Title: Plasma metabolites in 129S1/SvImJ mice on high-fat diet versus chow

129S1/SvImJ mice were kept on normal chow or fed a 60% fat diet from 7 to 11 weeks of age. The high-fat group also received placebo in its drinking water, as the control arm of an antibiotic experiment. Plasma polar metabolites were measured by hydrophilic-interaction LC-MS in positive ion mode.

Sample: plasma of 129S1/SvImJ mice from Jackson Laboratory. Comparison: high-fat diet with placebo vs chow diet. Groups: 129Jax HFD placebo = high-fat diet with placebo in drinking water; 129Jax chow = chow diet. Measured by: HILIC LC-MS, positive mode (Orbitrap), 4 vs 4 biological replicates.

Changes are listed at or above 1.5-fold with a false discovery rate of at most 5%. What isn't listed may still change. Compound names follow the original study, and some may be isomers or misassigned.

Of 92 compounds tested, none was higher and 1 lower in “129Jax HFD placebo” than in “129Jax chow”.

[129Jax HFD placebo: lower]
Trimethylamine N-oxide: 3.8-fold, 4/4 agree, q=0.05.

Trimethylamine N-oxide is lower on the high-fat diet. It derives from microbial trimethylamine production from choline and carnitine, so it reflects both dietary precursors and the gut microbiota. The two diets differ in plant content and macronutrients as well as in fat.